**Rattus norvegicus Secisbp2, Selenocysteine insertion sequence-binding protein 2 [Q9QX72]**

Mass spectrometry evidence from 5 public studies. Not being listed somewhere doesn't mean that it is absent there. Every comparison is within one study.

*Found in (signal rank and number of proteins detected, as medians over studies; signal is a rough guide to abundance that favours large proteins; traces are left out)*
- lung	no. 1500 of 2700 (1 study)
- brain	no. 1700 of 2800 (1 study)
- testis	no. 1900 of 2900 (1 study)
- kidney	no. 3200 of 5400 (2 studies, 1900 to 4500)
- INS-1E cells	no. 5400 of 10000 (1 study)

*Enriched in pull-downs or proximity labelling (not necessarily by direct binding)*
- UV crosslinked vs non-crosslinked, phenylephrine-treated cells, in RNA-interactome-capture pull-downs from cultured neonatal rat cardiomyocytes: 2.6× (n=2)

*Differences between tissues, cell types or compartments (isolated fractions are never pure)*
- cytoplasm vs total lysate, in Rattus norvegicus INS-1E cells: 1.7× lower (n=3)

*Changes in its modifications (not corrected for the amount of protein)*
- S202 phosphorylation (Q9QX72): DNP vs untreated, in differentiated rat L6 myotubes: 2.5× lower (n=4)